**HexCer 18:1;O2/22:6**

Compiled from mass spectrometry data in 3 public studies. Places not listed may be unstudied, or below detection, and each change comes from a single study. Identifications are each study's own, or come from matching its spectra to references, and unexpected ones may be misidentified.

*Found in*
* MIA PaCa-2 cells (Homo sapiens) | 1 study
* liver (Mus musculus) | 1 study
* liver tumor (Mus musculus) | 1 study

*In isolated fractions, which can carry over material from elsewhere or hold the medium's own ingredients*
* SH-SY5Y cells, endolysosomes (Homo sapiens) | 1 study